# Human RD-ES Ewing sarcoma cells: proteome after inducible EWSR1-FLI1 knockdown [1-204 of 817]

RD-ES is a Ewing sarcoma line driven by the EWSR1-FLI1 fusion oncogene. The line carries a doxycycline-inducible shRNA against the fusion. Cells were kept with 1 µg/ml doxycycline for 96 h or without, then washed free of serum and lysed whole.

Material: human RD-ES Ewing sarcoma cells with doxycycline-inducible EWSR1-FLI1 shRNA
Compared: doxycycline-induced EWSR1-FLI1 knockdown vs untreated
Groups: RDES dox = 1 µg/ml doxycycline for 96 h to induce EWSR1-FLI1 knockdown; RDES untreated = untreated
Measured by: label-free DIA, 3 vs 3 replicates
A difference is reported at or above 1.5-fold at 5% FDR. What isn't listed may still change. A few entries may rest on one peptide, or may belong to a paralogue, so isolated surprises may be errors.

Of 5034 proteins tested, 459 were higher and 358 lower in “RDES dox” than in “RDES untreated”.

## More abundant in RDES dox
gene	factor
NQO1	8×
S100A10	7.9×
LENG8	6.6×
LOX	6.1×
SYDE1	6.1×
SPRY4	5.7×
ARHGEF28	5×
NT5E	4.8×
GULP1	4.7×
PLAUR	4.4×
SERPINE2	4×
PTX3	4×
CD44	3.7×
MDK	3.5×
SEMA3A	3.5×
CD82	3.4×
ALDH1A1	3.4×
P4HA2	3.4×
SLC2A3	3.3×
CLU	3.3×
RNF138	3.3×
SRR	3.2×
ASPH	3.1×
FDFT1	3.1×
CD59	3.1×
MARCKS	3×
MYOF	3×
TFPI	3×
RAB11FIP5	3×
SMAD2	2.9×
HMGCS1	2.9×
HMGCR	2.9×
GMIP	2.9×
ASPSCR1	2.9×
OGFRL1	2.8×
ADAM15	2.8×
FKBP7	2.8×
TXNRD1	2.8×
P3H1	2.8×
NDRG1	2.8×
ANXA4	2.7×
EDIL3	2.7×
S100A16	2.6×
EBF3	2.6×
SDCBP	2.6×
FLNB	2.6×
IRF2BPL	2.6×
NRP1	2.6×
MSMO1	2.5×
SLC9B2	2.5×
CCN1	2.5×
MVP	2.5×
ECE1	2.4×
GKAP1	2.4×
AGO1	2.4×
F3	2.4×
AKR1C3	2.4×
ALDH16A1	2.4×
TGM2	2.4×
ANXA1	2.4×
SAP25	2.4×
PTGFRN	2.4×
BCAR1	2.4×
RASA3	2.3×
ANXA2	2.3×
ITPR1	2.3×
CFAP74	2.3×
TENT4B	2.3×
CYBRD1	2.3×
GBP2	2.3×
OSTF1	2.3×
MYO6	2.3×
HMGA2	2.3×
ARL6IP5	2.3×
RECK	2.3×
PAPSS2	2.3×
PCYOX1L	2.3×
CAV2	2.3×
CNTNAP1	2.3×
AGO2	2.3×
COL3A1	2.3×
QSOX1	2.3×
STK17B	2.2×
CD63	2.2×
GLIPR2	2.2×
PPT2	2.2×
RGS10	2.2×
RHOC	2.2×
CDH2	2.2×
COTL1	2.2×
FHL2	2.2×
S100A11	2.2×
CAMK2D	2.2×
CRABP1	2.2×
PLIN3	2.2×
ATP2B3	2.2×
CAPN2	2.2×
ZC2HC1A	2.2×
TRIOBP	2.2×
POFUT2	2.2×
MX2	2.1×
EIF2AK4	2.1×

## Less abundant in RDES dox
gene name	factor
PBX2	56×
MAFF	35×
DAB1	8.6×
TAGLN	6.3×
POC5	6.1×
SNAP23	5.6×
CYP4F22	5.5×
SMG5	5.2×
NPR3	5×
PKP1	4.7×
ZNF384	4.7×
RAB3IL1	4.3×
TYMS	4×
SLC5A6	3.9×
FRAS1	3.9×
ATP5MJ	3.8×
MCM10	3.7×
CHEK1	3.7×
PCLAF	3.7×
CD151	3.5×
AKAP1	3.4×
CLN3	3.3×
TRHDE	3.3×
TENM2	3.2×
FAM3C	3.2×
DHFR	3.1×
GINS4	3.1×
ACTG2	3.1×
RRM2	3×
HGH1	3×
DMAC1	2.9×
TK1	2.9×
KYAT1	2.8×
SFXN4	2.8×
SH3GL3	2.8×
SLC29A1	2.8×
CCNT1	2.7×
GSTM4	2.7×
RAD51	2.7×
STK26	2.7×
TSPAN13	2.7×
WDR62	2.7×
CDK4	2.6×
SLC39A14	2.6×
SKP2	2.6×
CES1	2.6×
SRSF8	2.6×
LIN28B	2.6×
PALS2	2.5×
STEAP1	2.5×
TWF1	2.5×
QSOX2	2.5×
LRATD2	2.5×
TTI2	2.5×
CCDC14	2.4×
SP3	2.4×
IMPDH2	2.4×
MT-CO3	2.4×
CARHSP1	2.4×
CMTM3	2.4×
ATAD2	2.4×
PALB2	2.3×
POLD1	2.3×
APBB1IP	2.3×
HYOU1	2.3×
FARP2	2.3×
UBE2S	2.3×
IMPDH1	2.3×
TIMM13	2.3×
FANCD2	2.3×
FCGRT	2.2×
SLC19A1	2.2×
GPN3	2.2×
TOR1B	2.2×
GINS3	2.2×
ATE1	2.2×
ECT2	2.2×
SRPK1	2.2×
USP10	2.2×
UBE2V2	2.2×
THAP11	2.2×
PCDH7	2.2×
TIMM17A	2.2×
TPD52L2	2.2×
PSRC1	2.2×
ZC3H8	2.2×
NAB2	2.2×
TIMELESS	2.2×
TXNDC5	2.2×
CHEK2	2.1×
POLR2F	2.1×
PAXIP1	2.1×
PPP6R3	2.1×
STRN3	2.1×
MYO1C	2.1×
NFU1	2.1×
ARRB2	2.1×
AFF4	2.1×
UFC1	2.1×
KCT2	2.1×
BUD23	2×
ISCA1	2×

Lysyl oxidase, a gene known to be held down by the fusion, rises, along with CD44, NT5E and PLAUR. Proteins of DNA replication and nucleotide synthesis, including MCM10, GINS4, CHEK1, TYMS, DHFR and RRM2, fall. Transgelin and smooth-muscle gamma actin also decrease. The three replicates per condition are technical replicates, parallel cultures of the one line.